## Proteome of hippocampus from sham-operated adult male C57BL/6 mice (1 to 287 of 6038)

Hippocampi were taken from adult male C57BL/6 mice that had undergone a sham operation, the control for coronary artery ligation used to model heart failure after myocardial infarction. The sham mice had the same surgery and anaesthesia without the artery being tied off. Whole-tissue lysates were digested and measured by label-free data-independent acquisition.

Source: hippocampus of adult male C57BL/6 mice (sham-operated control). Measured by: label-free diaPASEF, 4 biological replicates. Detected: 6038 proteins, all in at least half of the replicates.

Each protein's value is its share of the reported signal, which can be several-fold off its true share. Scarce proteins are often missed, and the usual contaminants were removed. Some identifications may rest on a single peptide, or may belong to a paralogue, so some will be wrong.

Mbp (Myelin basic protein): 1.2%; Actg1 (Actin, cytoplasmic 2): 1.1%; Ckb (Creatine kinase B-type): 0.87%; Tuba1b (Tubulin alpha-1B chain): 0.82%; Tubb4b (Tubulin beta-4B chain): 0.72%; Atp5f1b (ATP synthase F(1) complex catalytic subunit beta, mitochondrial): 0.71%; Aldoa (Fructose-bisphosphate aldolase A): 0.68%; Basp1 (Brain acid soluble protein 1): 0.62%; Pkm (Pyruvate kinase PKM): 0.62%; Mdh2 (Malate dehydrogenase, mitochondrial): 0.57%; H4c1 (Histone H4): 0.53%; Eno2 (Gamma-enolase): 0.52%; Got2 (Aspartate aminotransferase, mitochondrial): 0.48%; Atp5f1a (ATP synthase F(1) complex subunit alpha, mitochondrial): 0.47%; Ywhag (14-3-3 protein gamma): 0.42%; Gnao1 (Guanine nucleotide-binding protein G(o) subunit alpha): 0.42%; Atp1a3 (Sodium/potassium-transporting ATPase subunit alpha-3): 0.4%.
Stxbp1 (Syntaxin-binding protein 1): 0.37%; Pebp1 (Phosphatidylethanolamine-binding protein 1): 0.37%; Slc25a4 (ADP/ATP translocase 1): 0.36%; Pgk1 (Phosphoglycerate kinase 1): 0.36%; Gapdh (Glyceraldehyde-3-phosphate dehydrogenase): 0.35%; Eef1a1 (Elongation factor 1-alpha 1): 0.35%; Cnp (2',3'-cyclic-nucleotide 3'-phosphodiesterase): 0.35%; Ppp3ca (Protein phosphatase 3 catalytic subunit alpha): 0.34%; Nsf (Vesicle-fusing ATPase): 0.33%; Ppia (Peptidyl-prolyl cis-trans isomerase A): 0.32%; Camk2d (Calcium/calmodulin-dependent protein kinase type II subunit delta): 0.32%; Plp1 (Myelin proteolipid protein): 0.32%; Cs (Citrate synthase, mitochondrial): 0.32%; Pgam1 (Phosphoglycerate mutase 1): 0.31%; Syn1 (Synapsin-1): 0.3%; H2bc7/H2bc14/H2bc3/… (Histone H2B type 1-F/J/L): 0.3%; Dpysl2 (Dihydropyrimidinase-related protein 2): 0.3%.
Tuba4a (Tubulin alpha-4A chain): 0.3%; Atp1b1 (Sodium/potassium-transporting ATPase subunit beta-1): 0.3%; Eno1 (Alpha-enolase): 0.29%; Cox4i1 (Cytochrome c oxidase subunit 4 isoform 1, mitochondrial): 0.29%; Cfl1 (Cofilin-1): 0.29%; Hsp90ab1 (Heat shock protein HSP 90-beta): 0.29%; Camk2a (Calcium/calmodulin-dependent protein kinase type II subunit alpha): 0.29%; Slc1a2 (Excitatory amino acid transporter 2): 0.28%; Atp1a2 (Sodium/potassium-transporting ATPase subunit alpha-2): 0.27%; Rps27a (Ubiquitin-ribosomal protein eS31 fusion protein): 0.27%; Gnb1 (Guanine nucleotide-binding protein G(I)/G(S)/G(T) subunit beta-1): 0.26%; Syt1 (Synaptotagmin-1): 0.25%; Glul (Glutamine synthetase): 0.25%; Aco2 (Aconitate hydratase, mitochondrial): 0.24%; Mapt (Microtubule-associated protein tau): 0.24%; Ncdn (Neurochondrin): 0.24%; Mdh1 (Malate dehydrogenase, cytoplasmic): 0.24%.
Ndufa4 (Cytochrome c oxidase subunit NDUFA4): 0.24%; Ldha (L-lactate dehydrogenase A chain): 0.24%; Dnm1 (Dynamin-1): 0.23%; Tpi1 (Triosephosphate isomerase): 0.23%; Slc25a5 (ADP/ATP translocase 2): 0.23%; Ywhah (14-3-3 protein eta): 0.23%; Atp6v0d1 (V-type proton ATPase subunit d 1): 0.23%; Tubb3 (Tubulin beta-3 chain): 0.22%; Ywhaz (14-3-3 protein zeta/delta): 0.22%; Nefl (Neurofilament light polypeptide): 0.22%; Hpca (Neuron-specific calcium-binding protein hippocalcin): 0.22%; Hk1 (Hexokinase-1): 0.22%; Atp5f1c (ATP synthase F(1) complex subunit gamma, mitochondrial): 0.21%; Thy1 (Thy-1 membrane glycoprotein): 0.21%; Sh3gl1 (Endophilin-A2): 0.21%; Actb (Actin, cytoplasmic 1): 0.21%; Ldhb (L-lactate dehydrogenase B chain): 0.2%.
Nefm (Neurofilament medium polypeptide): 0.2%; Got1 (Aspartate aminotransferase, cytoplasmic): 0.2%; Rab13 (Ras-related protein Rab-13): 0.2%; Gdi1 (Rab GDP dissociation inhibitor alpha): 0.2%; Prdx5 (Peroxiredoxin-5, mitochondrial): 0.19%; Tubb1 (Tubulin beta-1 chain): 0.19%; Tubb2a (Tubulin beta-2A chain): 0.19%; Hspe1 (10 kDa heat shock protein, mitochondrial): 0.19%; Tubb4a (Tubulin beta-4A chain): 0.19%; Atp5mg (ATP synthase F(0) complex subunit g, mitochondrial): 0.19%; Snap25 (Synaptosomal-associated protein 25): 0.19%; Tubb5 (Tubulin beta-5 chain): 0.19%; Acot7 (Cytosolic acyl coenzyme A thioester hydrolase): 0.19%; Ap2a1 (AP-2 complex subunit alpha-1): 0.19%; Hnrnpa2b1 (Heterogeneous nuclear ribonucleoproteins A2/B1): 0.18%; Tuba3a (Tubulin alpha-3 chain): 0.18%; Syp (Synaptophysin): 0.18%.
Ina (Alpha-internexin): 0.18%; Arf2 (ADP-ribosylation factor 2): 0.18%; H2ac4/H2ac6/H2ac7/… (Histone H2A type 1-B): 0.18%; Mog (Myelin-oligodendrocyte glycoprotein): 0.18%; Pdha1 (Pyruvate dehydrogenase E1 component subunit alpha, somatic form, mitochondrial): 0.17%; Calm1/Calm2/Calm3 (Calmodulin-1): 0.17%; Cntn1 (Contactin-1): 0.17%; Crmp1 (Dihydropyrimidinase-related protein 1): 0.17%; Syn2 (Synapsin-2): 0.17%; Nptn (Neuroplastin): 0.17%; Gpm6a (Neuronal membrane glycoprotein M6-a): 0.17%; Ywhae (14-3-3 protein epsilon): 0.17%; Uqcrfs1 (Cytochrome b-c1 complex subunit Rieske, mitochondrial): 0.17%; Tppp (Tubulin polymerization-promoting protein): 0.17%; Alb (Albumin): 0.17%; Acta2 (Actin, aortic smooth muscle): 0.17%; Hspa8 (Heat shock cognate 71 kDa protein): 0.17%.
Gda (Guanine deaminase): 0.17%; Ube2v1 (Ubiquitin-conjugating enzyme E2 variant 1): 0.16%; Tomm6 (Mitochondrial import receptor subunit TOM6 homolog): 0.16%; Cltc (Clathrin heavy chain 1): 0.16%; Stx1b (Syntaxin-1B): 0.16%; Gpi (Glucose-6-phosphate isomerase): 0.15%; Atp5po (ATP synthase peripheral stalk subunit OSCP, mitochondrial): 0.15%; Uqcrc2 (Cytochrome b-c1 complex subunit 2, mitochondrial): 0.15%; Mtco2 (Cytochrome c oxidase subunit 2): 0.15%; Uchl1 (Ubiquitin carboxyl-terminal hydrolase isozyme L1): 0.15%; Atp5me (ATP synthase F(0) complex subunit e, mitochondrial): 0.15%; Nrgn (Neurogranin): 0.15%; Vamp3 (Vesicle-associated membrane protein 3): 0.15%; Dlat (Dihydrolipoyllysine-residue acetyltransferase component of pyruvate dehydrogenase complex, mitochondrial): 0.15%; Eef1a2 (Elongation factor 1-alpha 2): 0.15%; Gdi2 (Rab GDP dissociation inhibitor beta): 0.14%; Ywhab (14-3-3 protein beta/alpha): 0.14%.
Vdac1 (Non-selective voltage-gated ion channel VDAC1): 0.14%; Atp6v0a1 (V-type proton ATPase 116 kDa subunit a 1): 0.14%; Atp5mf (ATP synthase F(0) complex subunit f, mitochondrial): 0.14%; Ap2b1 (AP-2 complex subunit beta): 0.14%; Ap2m1 (AP-2 complex subunit mu): 0.14%; Atp5pd (ATP synthase peripheral stalk subunit d, mitochondrial): 0.14%; Camk2b (Calcium/calmodulin-dependent protein kinase type II subunit beta): 0.14%; Ndufs1 (NADH-ubiquinone oxidoreductase 75 kDa subunit, mitochondrial): 0.14%; Idh3a (Isocitrate dehydrogenase [NAD] subunit alpha, mitochondrial): 0.13%; Vamp2 (Vesicle-associated membrane protein 2): 0.13%; Rab3a (Ras-related protein Rab-3A): 0.13%; Cplx2 (Complexin-2): 0.13%; Tubb2b (Tubulin beta-2B chain): 0.13%; Camk2g (Calcium/calmodulin-dependent protein kinase type II subunit gamma): 0.13%; Gfap (Glial fibrillary acidic protein): 0.13%; Map1a (Microtubule-associated protein 1A): 0.13%; Prdx6 (Peroxiredoxin-6): 0.13%.
Marcks (Myristoylated alanine-rich C-kinase substrate): 0.13%; Coro1a (Coronin-1A): 0.13%; Gnai2 (Guanine nucleotide-binding protein G(i) subunit alpha-2): 0.13%; Arf5 (ADP-ribosylation factor 5): 0.13%; Hspd1 (60 kDa heat shock protein, mitochondrial): 0.13%; Cyc1 (Cytochrome c1, heme protein, mitochondrial): 0.12%; Aldoc (Fructose-bisphosphate aldolase C): 0.12%; Atp6v1b2 (V-type proton ATPase subunit B, brain isoform): 0.12%; Ckmt1 (Creatine kinase U-type, mitochondrial): 0.12%; Sirt2 (NAD-dependent protein deacetylase sirtuin-2): 0.12%; Ca2 (Carbonic anhydrase 2): 0.12%; Hk2 (Hexokinase-2): 0.12%; Arhgdia (Rho GDP-dissociation inhibitor 1): 0.12%; Sv2a (Synaptic vesicle glycoprotein 2A): 0.11%; Cend1 (Cell cycle exit and neuronal differentiation protein 1): 0.11%; Hnrnpk (Heterogeneous nuclear ribonucleoprotein K): 0.11%; Slc25a12 (Electrogenic aspartate/glutamate antiporter SLC25A12, mitochondrial): 0.11%.
Bin1 (Myc box-dependent-interacting protein 1): 0.11%; Slc25a11 (Mitochondrial 2-oxoglutarate/malate carrier protein): 0.11%; Sncb (Beta-synuclein): 0.11%; Pfn1 (Profilin-1): 0.11%; Rab1a (Ras-related protein Rab-1A): 0.11%; Map2 (Microtubule-associated protein 2): 0.11%; Atp6v1a (V-type proton ATPase catalytic subunit A): 0.11%; Syngr3 (Synaptogyrin-3): 0.11%; Bcan (Brevican core protein): 0.11%; Sptan1 (Spectrin alpha chain, non-erythrocytic 1): 0.11%; Slc25a3 (Solute carrier family 25 member 3): 0.11%; Slc25a18 (Mitochondrial glutamate carrier 2): 0.11%; Wdr1 (WD repeat-containing protein 1): 0.11%; Ndufs2 (NADH dehydrogenase [ubiquinone] iron-sulfur protein 2, mitochondrial): 0.11%; Pdhb (Pyruvate dehydrogenase E1 component subunit beta, mitochondrial): 0.11%; Hpcal4 (Hippocalcin-like protein 4): 0.11%; Glud1 (Glutamate dehydrogenase 1, mitochondrial): 0.11%.
Rtn1 (Reticulon-1): 0.11%; Tpm3 (Tropomyosin alpha-3 chain): 0.11%; Slc17a7 (Vesicular glutamate transporter 1): 0.11%; Hspa12a (Heat shock 70 kDa protein 12A): 0.11%; Lsamp (Limbic system-associated membrane protein): 0.11%; Nalf2 (NALCN channel auxiliary factor 2): 0.1%; Mif (Macrophage migration inhibitory factor): 0.1%; Crym (Ketimine reductase mu-crystallin): 0.1%; Dbn1 (Drebrin): 0.1%; Ube2n (Ubiquitin-conjugating enzyme E2 N): 0.1%; Atp5f1d (ATP synthase F(1) complex subunit delta, mitochondrial): 0.099%; Prkcg (Protein kinase C gamma type): 0.099%; Vsnl1 (Visinin-like protein 1): 0.099%; Rab11b (Ras-related protein Rab-11B): 0.099%; Rac1 (Ras-related C3 botulinum toxin substrate 1): 0.099%; Sirpa (Tyrosine-protein phosphatase non-receptor type substrate 1): 0.098%; Eif4a2 (Eukaryotic initiation factor 4A-II): 0.098%.
Phb1 (Prohibitin 1): 0.098%; Prdx2 (Peroxiredoxin-2): 0.098%; Nckap1 (Nck-associated protein 1): 0.096%; Snap91 (Clathrin coat assembly protein AP180): 0.096%; Hspa1b/Hspa1a (Heat shock 70 kDa protein 1B): 0.096%; Arpc1a (Actin-related protein 2/3 complex subunit 1A): 0.096%; Amph (Amphiphysin): 0.096%; Pfkm (ATP-dependent 6-phosphofructokinase, muscle type): 0.095%; Synj1 (Synaptojanin-1): 0.095%; Ly6h (Lymphocyte antigen 6H): 0.094%; Atp6v1g2 (V-type proton ATPase subunit G 2): 0.094%; Ap2s1 (AP-2 complex subunit sigma): 0.093%; Gnaq (Guanine nucleotide-binding protein G(q) subunit alpha): 0.093%; Ndufs3 (NADH dehydrogenase [ubiquinone] iron-sulfur protein 3, mitochondrial): 0.093%; Sod1 (Superoxide dismutase [Cu-Zn]): 0.093%; Rab5a (Ras-related protein Rab-5A): 0.093%; Dnajc28 (DnaJ homolog subfamily C member 28): 0.092%.
Sucla2 (Succinate--CoA ligase [ADP-forming] subunit beta, mitochondrial): 0.092%; Rap1a (Ras-related protein Rap-1A): 0.092%; Fscn1 (Fascin): 0.091%; Prnd (Prion-like protein doppel): 0.091%; Cox6c (Cytochrome c oxidase subunit 6C): 0.091%; Gstm7 (Glutathione S-transferase Mu 7): 0.091%; Gstm5 (Glutathione S-transferase Mu 5): 0.091%; Uqcrc1 (Cytochrome b-c1 complex subunit 1, mitochondrial): 0.091%; H1-2 (Histone H1.2): 0.09%; Sptbn1 (Spectrin beta chain, non-erythrocytic 1): 0.09%; Map1lc3b (Microtubule-associated protein 1 light chain 3 beta): 0.09%; Pidd1 (p53-induced death domain-containing protein 1): 0.09%; Tnr (Tenascin-R): 0.09%; Stmn1 (Stathmin): 0.089%; Add1 (Alpha-adducin): 0.089%; Ncald (Neurocalcin-delta): 0.089%; Atp6v1c1 (V-type proton ATPase subunit C 1): 0.089%.
Nup85 (Nuclear pore complex protein Nup85): 0.089%; Atp1a1 (Sodium/potassium-transporting ATPase subunit alpha-1): 0.089%; Gstm1 (Glutathione S-transferase Mu 1): 0.088%; Dld (Dihydrolipoyl dehydrogenase, mitochondrial): 0.088%; H1-4 (Histone H1.4): 0.088%; Dlst (Dihydrolipoyllysine-residue succinyltransferase component of 2-oxoglutarate dehydrogenase complex, mitochondrial): 0.088%; Slc25a22 (Mitochondrial glutamate carrier 1): 0.087%; Bltp1 (Bridge-like lipid transfer protein family member 1): 0.086%; Atp2b1 (Plasma membrane calcium-transporting ATPase 1): 0.086%; Eef2 (Elongation factor 2): 0.086%; Vcp (Transitional endoplasmic reticulum ATPase): 0.085%; Slc25a23 (Mitochondrial adenyl nucleotide antiporter SLC25A23): 0.085%; Hnrnpa3 (Heterogeneous nuclear ribonucleoprotein A3): 0.084%; Syngr1 (Synaptogyrin-1): 0.084%; Clta (Clathrin light chain A): 0.084%; Atp5pb (ATP synthase peripheral stalk subunit b, mitochondrial): 0.084%; Ran (GTP-binding nuclear protein Ran): 0.083%.
Dpysl3 (Dihydropyrimidinase-related protein 3): 0.082%; Txn (Thioredoxin): 0.082%; Gga2 (ADP-ribosylation factor-binding protein GGA2): 0.081%; Acot13 (Acyl-coenzyme A thioesterase 13): 0.081%; Atp2b2 (Plasma membrane calcium-transporting ATPase 2): 0.081%; Ino80c (INO80 complex subunit C): 0.081%, detected in 3 of 4; Ogdh (2-oxoglutarate dehydrogenase complex component E1): 0.08%; Vdac2 (Non-selective voltage-gated ion channel VDAC2): 0.08%; Septin5 (Septin-5): 0.08%; Vdac3 (Non-selective voltage-gated ion channel VDAC3): 0.08%; Pygb (Glycogen phosphorylase, brain form): 0.08%; Krt20 (Keratin, type I cytoskeletal 20): 0.08%; Ap2a2 (AP-2 complex subunit alpha-2): 0.079%; Rab7a (Ras-related protein Rab-7a): 0.079%; Cpne6 (Copine-6): 0.079%; Hsp90aa1 (Heat shock protein HSP 90-alpha): 0.079%; Sh3gl2 (Endophilin-A1): 0.079%.
Ndufa13 (NADH dehydrogenase [ubiquinone] 1 alpha subcomplex subunit 13): 0.079%; Idh3g (Isocitrate dehydrogenase [NAD] subunit gamma 1, mitochondrial): 0.079%; Atp1b2 (Sodium/potassium-transporting ATPase subunit beta-2): 0.079%; Pdia3 (Protein disulfide-isomerase A3): 0.078%; Mapk1 (Mitogen-activated protein kinase 1): 0.078%; Arpc5l (Actin-related protein 2/3 complex subunit 5-like protein): 0.078%; Ppp2ca (Serine/threonine-protein phosphatase 2A catalytic subunit alpha isoform): 0.078%; Arpc4 (Actin-related protein 2/3 complex subunit 4): 0.077%; Cldn11 (Claudin-11): 0.077%; Slc1a3 (Excitatory amino acid transporter 1): 0.076%; Uqcr10 (Cytochrome b-c1 complex subunit 9): 0.076%; Cadm2 (Cell adhesion molecule 2): 0.076%; Gpd2 (Glycerol-3-phosphate dehydrogenase, mitochondrial): 0.076%; Atp2a2 (Sarcoplasmic/endoplasmic reticulum calcium ATPase 2): 0.076%; Acta1 (Actin, alpha skeletal muscle): 0.076%; Stip1 (Stress-induced-phosphoprotein 1): 0.075%; Cct3 (T-complex protein 1 subunit gamma): 0.075%.
Pfkl (ATP-dependent 6-phosphofructokinase, liver type): 0.075%; Ndufa10 (NADH dehydrogenase [ubiquinone] 1 alpha subcomplex subunit 10, mitochondrial): 0.074%; Gpm6b (Neuronal membrane glycoprotein M6-b): 0.074%; Slc6a11 (Sodium- and chloride-dependent GABA transporter 3): 0.074%; Ptprz1 (Receptor-type tyrosine-protein phosphatase zeta): 0.074%; Ddah1 (N(G),N(G)-dimethylarginine dimethylaminohydrolase 1): 0.074%; Mal2 (Protein MAL2): 0.073%; Gatd3 (Glutamine amidotransferase-like class 1 domain-containing protein 3, mitochondrial): 0.073%; Ahcyl2 (Putative adenosylhomocysteinase 3): 0.073%; Tufm (Elongation factor Tu, mitochondrial): 0.073%; Map1b (Microtubule-associated protein 1B): 0.072%; Atp6v1e1 (V-type proton ATPase subunit E 1): 0.072%; Atp6v0c (V-type proton ATPase 16 kDa proteolipid subunit c): 0.072%; Napb (Beta-soluble NSF attachment protein): 0.072%; Ncan (Neurocan core protein): 0.072%.

The most abundant proteins include myelin components (myelin basic protein, proteolipid protein, CNPase), cytoskeletal actin and tubulins, brain creatine kinase, and glycolytic and mitochondrial energy enzymes, as expected for brain tissue with many myelinated axons and synapses. Presynaptic proteins such as synapsin-1, syntaxin-binding protein 1 and synaptotagmin-1 rank high, along with CaMKII subunits. Values are each protein's share of the total measured intensity, not absolute amounts.